## Protein content of maize Tuxpeño VS-535 callus induced from mature embryos (1 to 228 of 1142)

Callus was induced for one month in culture from mature zygotic embryos of the tropical maize cultivar Tuxpeño VS-535. Mature embryos hold large stores of reserve proteins, and callus derived from them can keep some of the original explant tissue. Proteins were extracted with phenol and analysed by label-free shotgun mass spectrometry.

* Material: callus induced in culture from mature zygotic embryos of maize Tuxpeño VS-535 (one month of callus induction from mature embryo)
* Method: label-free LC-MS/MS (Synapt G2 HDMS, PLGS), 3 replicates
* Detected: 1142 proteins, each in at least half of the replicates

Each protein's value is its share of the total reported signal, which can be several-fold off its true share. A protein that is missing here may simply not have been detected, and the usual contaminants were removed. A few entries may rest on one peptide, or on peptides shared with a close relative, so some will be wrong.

rank,gene_or_accession,protein,abundance (%)
1,Glb1-L,Vicilin-like embryo storage protein,1.8
2,ZEAMMB73_Zm00001d033447,Globulin-1 S allele,1.7
3,GLB1_0,Globulin-1 S allele,1.7
4,GLB1,Globulin-1 S allele,1.7
5,Glb1-S,Vicilin-like embryo storage protein,0.89
6,ZEAMMB73_Zm00001d017121,Glyceraldehyde-3-phosphate dehydrogenase4,0.89
7,GAPC3,"Glyceraldehyde-3-phosphate dehydrogenase 3, cytosolic",0.89
8,GAPC3_1,Glyceraldehyde-3-phosphate dehydrogenase,0.89
9,GAPC3_0,Glyceraldehyde-3-phosphate dehydrogenase,0.89
10,B6TG76,Glyceraldehyde-3-phosphate dehydrogenase,0.88
11,gpc4,Cytosolic glyceroldehyde-3-phosphate dehydrogenase GAPC4,0.87
12,B4G0L9,Glyceraldehyde-3-phosphate dehydrogenase,0.87
13,ZEAMMB73_Zm00001d003801,Vicilin-like seed storage protein,0.84
14,glbl,Globulin-1,0.78
15,glb-1,Globulin-1,0.78
16,GAPC2,"Glyceraldehyde-3-phosphate dehydrogenase 2, cytosolic",0.78
17,B6SXF5,Pathogenesis-related protein 1,0.74
18,LOC100192117,Pathogenesis-related protein 10,0.74
19,PR1_9,Pathogenesis-related protein 1,0.74
20,B6SJZ8,Glyceraldehyde-3-phosphate dehydrogenase,0.73
21,GAPC1,"Glyceraldehyde-3-phosphate dehydrogenase 1, cytosolic",0.73
22,ZEAMMB73_Zm00001d049641,Glyceraldehyde-3-phosphate dehydrogenase,0.73
23,LOC542718,Glyceraldehyde-3-phosphate dehydrogenase,0.73
24,GAPC,Glyceraldehyde 3-phosphate dehydrogenase,0.73
25,B6T7A4,Glyceraldehyde-3-phosphate dehydrogenase,0.73
26,G0YVY8,Pathogenesis-related protein 1,0.71
27,GAPC2_0,Glyceraldehyde-3-phosphate dehydrogenase,0.7
28,GAPC1_1,Glyceraldehyde-3-phosphate dehydrogenase,0.69
29,GAPC1_2,Glyceraldehyde-3-phosphate dehydrogenase 1_ cytosolic,0.68
30,C0PC38,Gp_dh_N domain-containing protein,0.66
31,ALF_1,Fructose-bisphosphate aldolase,0.52
32,LOC542261,Fructose-bisphosphate aldolase,0.52
33,ENO1,Enolase 1,0.52
34,ZEAMMB73_Zm00001d045431,Enolase 1,0.52
35,ENO1_5,Enolase 1,0.52
36,B8A0W7,phosphopyruvate hydratase,0.52
37,Q9SBF2,Globulin-1,0.48
38,Q9SBF0,Globulin-1,0.48
39,Q9SBF1,Globulin-1,0.48
40,O81252,Globulin-1,0.48
41,O81251,Globulin-1,0.47
42,Q9SBE7,Globulin-1,0.47
43,P08440,"Fructose-bisphosphate aldolase, cytoplasmic isozyme",0.43
44,ZEAMMB73_Zm00001d009870,Elongation factor 1-alpha,0.43
45,LOC103635498,Elongation factor 1-alpha,0.43
46,B4FY16,Elongation factor 1-alpha,0.43
47,REFA1_2,Elongation factor 1-alpha,0.43
48,ZEAMMB73_Zm00001d037905,Elongation factor 1-alpha,0.43
49,B6T433,Elongation factor 1-alpha,0.43
50,Q9M7E0,Elongation factor 1-alpha,0.43
51,ZEAMMB73_Zm00001d037873,Elongation factor 1-alpha,0.42
52,B6TBL5,Elongation factor 1-alpha,0.42
53,LOC100037748,Elongation factor 1-alpha,0.42
54,REFA1_3,Elongation factor 1-alpha,0.42
55,PER12_0,Peroxidase,0.42
56,Q9M7E5,Elongation factor 1-alpha,0.41
57,EF1A,Elongation factor 1-alpha,0.41
58,EF1-A,Elongation factor 1-alpha,0.41
59,EF1A_2,Elongation factor 1-alpha,0.41
60,LOC100194034,Peroxidase,0.41
61,Q9M7E6,Elongation factor 1-alpha,0.41
62,LOC100272913,Fructose-bisphosphate aldolase,0.39
63,ZEAMMB73_Zm00001d046449,Elongation factor 1-alpha9,0.39
64,ALF_0,Fructose-bisphosphate aldolase,0.39
65,Q94FE7,Globulin 1,0.38
66,Q94FE9,Globulin 1,0.38
67,Q94FF7,Globulin 1,0.38
68,Q94FE8,Globulin 1,0.38
69,Q93WG6,Globulin 1,0.38
70,Q94FF8,Globulin 1,0.38
71,Q94FF2,Globulin 1,0.38
72,O81254,Globulin-1,0.38
73,Q94FF6,Globulin 1,0.37
74,Q9SBE6,Globulin-1,0.37
75,O81250,Globulin-1,0.36
76,Q9SBE8,Globulin-1,0.36
77,LOC100286309,Elongation factor 1-alpha,0.35
78,O81253,Globulin-1,0.35
79,B6TR52,Pathogenesis-related protein 1,0.35
80,Q9SBE9,Globulin-1,0.34
81,Q9M7E1,Elongation factor 1-alpha,0.33
82,ZEAMMB73_Zm00001d036904,Elongation factor 1-alpha10,0.32
83,Zm00014a_037864,Elongation factor 1-alpha,0.32
84,ZEAMMB73_Zm00001d006596,Elongation factor 1-alpha,0.32
85,LOC100284707,Elongation factor 1-alpha,0.32
86,Q9M7E4,Elongation factor 1 alpha,0.31
87,B4FRE1,Elongation factor 1-alpha,0.31
88,ZEAMMB73_Zm00001d028998,Hydroxyproline-rich glycoprotein family protein,0.3
89,B4G0K5,Hydroxyproline-rich glycoprotein family protein,0.3
90,B6UGJ0,Globulin-1 S allele,0.28
91,LOC542382,Globulin-2,0.28
92,ZEAMMB73_Zm00001d034413,Globulin-2,0.28
93,OsI_13867,Cupincin,0.27
94,ZEAMMB73_Zm00001d042453,Aldolase1,0.27
95,R40C1_1,Ricin B-like lectin R40C1,0.27
96,Q94FF1,Globulin 1,0.26
97,Q94FF4,Globulin 1,0.26
98,Q94FF0,Globulin 1,0.26
99,O81249,Globulin-1,0.26
100,B6SI53,Fructose-bisphosphate aldolase,0.24
101,ZEAMMB73_Zm00001d036086,Enolase,0.24
102,O81255,Globulin-1,0.23
103,ADH1,Alcohol dehydrogenase,0.23
104,O81256,Globulin-1,0.23
105,ZEAMMB73_Zm00001d033931,Alcohol dehydrogenase 1,0.22
106,B4FRM3,fructose-bisphosphate aldolase,0.22
107,ENO1_4,Enolase 1,0.21
108,Zm00014a_010416,Peroxidase,0.21
109,ap1,Peroxidase,0.21
110,B6SIG5,Triosephosphate isomerase_ cytosolic,0.2
111,C0PE24,"Triosephosphate isomerase, cytosolic",0.2
112,ZEAMMB73_Zm00001d039865,Triose phosphate isomerase4,0.2
113,P12863,"Triosephosphate isomerase, cytosolic",0.2
114,TPIS_0,Triosephosphate isomerase_ cytosolic,0.2
115,adh1A,Alcohol dehydrogenase 1,0.2
116,LOC542363,Alcohol dehydrogenase 1,0.19
117,LOC100274579,Phosphoglycerate kinase,0.18
118,Zm00014a_014246,Phosphoglycerate kinase,0.17
119,ENO2,Enolase 2,0.16
120,ZEAMMB73_Zm00001d030373,Enolase2,0.16
121,B6T3P9,Enolase,0.16
122,BG_0,Basic 7S globulin,0.15
123,ZEAMMB73_Zm00001d011087,Actin-7,0.14
124,SUS1,Sucrose synthase 2,0.14
125,SUS1_0,Sucrose synthase,0.14
126,LOC542247,Sucrose synthase,0.14
127,ZEAMMB73_Zm00001d035722,Actin-7,0.14
128,LOC100191561,Actin-7,0.14
129,AC97_3,Actin-97,0.14
130,ZEAMMB73_Zm00001d047253,Sucrose synthase,0.14
131,C4J722,Hydroxyproline-rich glycoprotein family protein,0.14
132,chiA,Chitinase,0.14
133,LOC100274481,Glyco_hydro_18 domain-containing protein,0.14
134,XIPI,Xylanase inhibitor protein 1,0.14
135,ZEAMMB73_Zm00001d018966,Acidic endochitinase,0.14
136,ZEAMMB73_Zm00001d004855,Actin-7,0.14
137,Maz81,Actin,0.14
138,LOC100304239,Actin-7,0.14
139,LOC100381643,Actin-7,0.14
140,Zm00014a_014370,Actin-2,0.14
141,Zm00014a_035183,Actin-7,0.14
142,LOC100283878,Actin-7,0.14
143,Zm00014a_009975,Actin-2,0.14
144,LOC100280540,Actin-2,0.14
145,Zm00014a_026726,Actin-1,0.14
146,ZEAMMB73_Zm00001d018090,Annexin,0.13
147,Ann6,Annexin,0.13
148,Q43864,Annexin,0.13
149,Maz87,Actin,0.13
150,LOC100273404,Actin-7,0.13
151,ZEAMMB73_Zm00001d034761,Actin-7,0.13
152,Zm00014a_019795,Actin-3,0.13
153,GLB1_1,Globulin-1 S allele,0.13
154,CHIA_0,Endochitinase A,0.12
155,A0A1X8C9D1,Uncharacterized protein,0.12
156,ZEAMMB73_Zm00001d011086,Actin-7,0.12
157,chiB,Chitinase,0.12
158,B6TEL0,Endochitinase A,0.12
159,A0A1X8LQR9,Uncharacterized protein,0.12
160,A0A1X8LQR7,Uncharacterized protein,0.12
161,ZEAMMB73_Zm00001d034421,Actin-7,0.12
162,B6SS31,Hydroxyproline-rich glycoprotein family protein,0.12
163,Zm00014a_027682,Actin-1,0.12
164,lox3,Lipoxygenase,0.12
165,LOC100285098,Elongation factor 2,0.12
166,Q9AXG8,Lipoxygenase,0.11
167,Zm00014a_006516,Elongation factor 2,0.11
168,LOC103639924,Heat shock protein 70,0.11
169,ZEAMMB73_Zm00001d012770,Putative translation elongation factor family protein,0.11
170,LOC103639279,APx1-Cytosolic Ascorbate Peroxidase,0.11
171,APX1_5,L-ascorbate peroxidase 1_ cytosolic,0.11
172,A0A1X8LR70,Uncharacterized protein,0.11
173,A0A1X8LRQ5,Uncharacterized protein,0.11
174,LOC103650526,Heat shock 70 kDa protein 3,0.11
175,ZEAMMB73_Zm00001d047757,Ascorbate peroxidase-like protein,0.11
176,LOC541942,5-methyltetrahydropteroyltriglutamate--homocysteine methyltransferase 1,0.11
177,Zm00014a_037403,5-methyltetrahydropteroyltriglutamate--homocysteine S-methyltransferase,0.11
178,Q8W529,Methionine synthase,0.11
179,ZEAMMB73_Zm00001d041550,Heat shock 70 kDa protein 3,0.11
180,CHIB_1,Endochitinase B,0.11
181,Q9M7E3,Elongation factor 1-alpha,0.11
182,ZEAMMB73_Zm00001d033623,Lipoxygenase,0.11
183,ZEAMMB73_Zm00001d030725,Heat shock protein 70,0.11
184,SCR_5,Protein SCARECROW,0.11
185,ZEAMMB73_Zm00001d010920,S-adenosylmethionine synthase,0.11
186,B7ZXQ8,Peroxidase,0.11
187,Sb03g046810_2,Peroxidase,0.11
188,SAM1_0,S-adenosylmethionine synthase,0.11
189,B6UB80,S-adenosylmethionine synthase,0.11
190,ZEAMMB73_Zm00001d002899,Peroxidase,0.11
191,Os03g0700400,Putative linoleate 9S-lipoxygenase 3,0.11
192,SAM1_1,S-adenosylmethionine synthase,0.1
193,GST4_0,Glutathione S-transferase 4,0.1
194,B6TYL3,S-adenosylmethionine synthase,0.1
195,ZEAMMB73_Zm00001d024839,Glutathione S-transferase2,0.1
196,SAMS1_1,S-adenosylmethionine synthase,0.1
197,B6UB73,APx1-Cytosolic Ascorbate Peroxidase,0.1
198,LOC100194360,S-adenosylmethionine synthase,0.1
199,GST4,Glutathione S-transferase 4,0.1
200,B6T681,S-adenosylmethionine synthase,0.1
201,SAMS1_0,S-adenosylmethionine synthase,0.1
202,LOC100282324,S-adenosylmethionine synthase,0.1
203,ZEAMMB73_Zm00001d009146,S-adenosylmethionine synthase,0.1
204,LOC103644298,Elongation factor 2,0.1
205,ZEAMMB73_Zm00001d031128,5-methyltetrahydropteroyltriglutamate--homocysteine methyltransferase 1,0.1
206,LOC103645840,D-3-phosphoglycerate dehydrogenase,0.099
207,PGDH1_1,D-3-phosphoglycerate dehydrogenase,0.097
208,LOS1_3,Elongation factor 2,0.096
209,lipoxygenase,Lipoxygenase,0.096
210,LOC100281806,Heat shock cognate 70 kDa protein 2,0.095
211,B6U1E4,Heat shock cognate 70 kDa protein 2,0.094
212,ZEAMMB73_Zm00001d022421,Hydroxyproline-rich glycoprotein family protein,0.093
213,R40G2_0,Ricin B-like lectin R40G2,0.093
214,ZEAMMB73_Zm00001d028630,Heat shock cognate 70 kDa protein 2,0.092
215,ZEAMMB73_Zm00001d028709,Ascorbate peroxidase homolog3,0.092
216,POD1,APx1-Cytosolic Ascorbate Peroxidase,0.091
217,ZEAMMB73_Zm00001d002051,D-3-phosphoglycerate dehydrogenase 3 chloroplastic,0.09
218,LOC103651028,Putative mediator of RNA polymerase II transcription subunit 37c,0.09
219,B4FS18,PEROXIDASE_4 domain-containing protein,0.09
220,LOC100501536,Heat shock 70 kDa protein,0.09
221,Pgk-2,Phosphoglycerate kinase,0.09
222,B6T2R0,Triosephosphate isomerase_ cytosolic,0.089
223,ZEAMMB73_Zm00001d008619,Triose phosphate isomerase3,0.089
224,LOC103635762,Putative mediator of RNA polymerase II transcription subunit 37c,0.089
225,Zm00014a_017419,Triosephosphate isomerase_ cytosolic,0.089
226,B4FHH4,"Triosephosphate isomerase, cytosolic",0.088
227,ZEAMMB73_Zm00001d010529,Putative mediator of RNA polymerase II transcription subunit 37c,0.087
228,ZEAMMB73_Zm00001d042922,Putative mediator of RNA polymerase II transcription subunit 37c,0.087

Storage globulins still rank highest here, most likely carried over from the reserve-rich mature explant and not made by the callus itself. Below them are glycolytic enzymes and pathogenesis-related proteins PR-1 and PR-10, a pattern also typical of callus.